**Polar metabolites in mouse urine across genotype and cysteine-free diet groups**

Urine was collected from mice in a study of how removing single dietary amino acids, especially cysteine, drives rapid weight loss. Animals were heterozygous or knockout for a gene linked to the diet model, were fed defined amino acid diets including cysteine-free versions, and were sampled at several timepoints. Small urine aliquots were extracted in cold methanol and analysed by targeted hydrophilic-interaction LC-MS.

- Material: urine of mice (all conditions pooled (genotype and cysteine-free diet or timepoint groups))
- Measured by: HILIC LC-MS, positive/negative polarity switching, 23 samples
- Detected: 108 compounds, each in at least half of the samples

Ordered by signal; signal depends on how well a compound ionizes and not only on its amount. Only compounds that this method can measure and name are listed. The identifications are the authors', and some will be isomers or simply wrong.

| rank | compound | found in |
| --- | --- | --- |
| 1 | Creatine | 23/23 |
| 2 | Creatinine | 23/23 |
| 3 | Guanidoacetic acid | 23/23 |
| 4 | Betaine | 23/23 |
| 5 | Taurine | 23/23 |
| 6 | Pipecolic acid | 23/23 |
| 7 | Cystathionine | 14/23 |
| 8 | Orotic acid | 23/23 |
| 9 | 1-Methylnicotinamide | 15/23 |
| 10 | Allantoin | 23/23 |
| 11 | cis-Aconitic acid | 22/23 |
| 12 | Carnitine | 23/23 |
| 13 | Nicotinamide | 23/23 |
| 14 | Choline | 23/23 |
| 15 | Glutamine | 23/23 |
| 16 | Citric acid | 14/23 |
| 17 | Citrulline | 20/23 |
| 18 | D-2-Hydroxyglutaric acid | 23/23 |
| 19 | N-Acetylglutamine | 23/23 |
| 20 | Pantothenic acid | 23/23 |
| 21 | Aminoadipic acid | 23/23 |
| 22 | Adenosine | 23/23 |
| 23 | Arginine | 17/23 |
| 24 | Phenol | 23/23 |
| 25 | Proline | 23/23 |
| 26 | Acetylcarnitine | 22/23 |
| 27 | Alanine | 23/23 |
| 28 | Phosphorylcholine | 23/23 |
| 29 | Hypoxanthine | 23/23 |
| 30 | Leucine | 23/23 |
| 31 | beta-Alanine | 23/23 |
| 32 | Glycerol 3-phosphate | 23/23 |
| 33 | N-Acetylglutamic acid | 23/23 |
| 34 | Isoleucine | 23/23 |
| 35 | N-Acetylserine | 23/23 |
| 36 | Sarcosine | 23/23 |
| 37 | 2-Oxoglutaric acid | 21/23 |
| 38 | Glucose | 23/23 |
| 39 | Xanthine | 23/23 |
| 40 | Phenylalanine | 23/23 |
| 41 | Lysine | 17/23 |
| 42 | Glycine | 23/23 |
| 43 | Guanine | 22/23 |
| 44 | Malic acid | 17/23 |
| 45 | Adenine | 23/23 |
| 46 | S-Adenosylmethionine | 13/23 |
| 47 | Succinic acid | 23/23 |
| 48 | cAMP | 23/23 |
| 49 | Histidine | 12/23 |
| 50 | Methionine | 23/23 |
| 51 | Valine | 23/23 |
| 52 | N-Acetylalanine | 23/23 |
| 53 | Tyrosine | 23/23 |
| 54 | 4-Hydroxyproline | 23/23 |
| 55 | Asparagine | 23/23 |
| 56 | Uric acid | 23/23 |
| 57 | Glutamic acid | 21/23 |
| 58 | 5'-Methylthioadenosine | 13/23 |
| 59 | Argininosuccinic acid | 18/23 |
| 60 | Hypotaurine | 23/23 |
| 61 | Thymidine | 23/23 |
| 62 | Palmitic acid | 13/23 |
| 63 | N-Acetylphenylalanine | 23/23 |
| 64 | Carnosine | 21/23 |
| 65 | 3-Hydroxybutyric acid | 23/23 |
| 66 | Serine | 23/23 |
| 67 | 3-Phosphoglyceric acid | 15/23 |
| 68 | N-Acetylornithine | 22/23 |
| 69 | Pyruvic acid | 23/23 |
| 70 | Lactic acid | 13/23 |
| 71 | Carbamoylaspartic acid | 18/23 |
| 72 | Uracil | 23/23 |
| 73 | Ornithine | 12/23 |
| 74 | Threonine | 18/23 |
| 75 | Phosphoenolpyruvic acid | 14/23 |
| 76 | Acetoacetic acid | 23/23 |
| 77 | CAR 4:0 | 23/23 |
| 78 | Guanosine | 22/23 |
| 79 | N-Acetylmethionine | 23/23 |
| 80 | Uridine | 23/23 |
| 81 | N-Acetylcysteine | 23/23 |
| 82 | Cystine | 23/23 |
| 83 | Inosine | 23/23 |
| 84 | Cytidine | 23/23 |
| 85 | CAR 3:0 | 22/23 |
| 86 | Fumaric acid | 14/23 |
| 87 | Kynurenine | 23/23 |
| 88 | Xanthosine | 23/23 |
| 89 | Ureidopropionic acid | 21/23 |
| 90 | Phosphoethanolamine | 21/23 |
| 91 | Tryptophan | 20/23 |
| 92 | Glucose 6-phosphate | 17/23 |
| 93 | Glutathione | 20/23 |
| 94 | CAR 5:0 | 23/23 |
| 95 | Fructose 6-phosphate | 20/23 |
| 96 | Nicotinic acid | 16/23 |
| 97 | Dihydroorotic acid | 19/23 |
| 98 | Saccharopine | 13/23 |
| 99 | 2-Oxoadipic acid | 19/23 |
| 100 | AMP | 16/23 |
| 101 | GMP | 17/23 |
| 102 | Cysteine | 16/23 |
| 103 | Sedoheptulose 7-phosphate | 13/23 |
| 104 | Ribose 1-phosphate | 15/23 |
| 105 | S-Adenosylhomocysteine | 13/23 |
| 106 | N6-Acetyllysine | 13/23 |
| 107 | Dihydroxyacetone phosphate | 13/23 |
| 108 | Xanthylic acid | 14/23 |

Creatine, creatinine and their precursor guanidinoacetic acid lead the list, which is the creatine synthesis and excretion pathway typical of rodent urine. Orotic acid and citric acid rank fairly high. These are among the compounds the study links to cysteine deprivation, and cysteine-deprived animals are part of this mixed pool.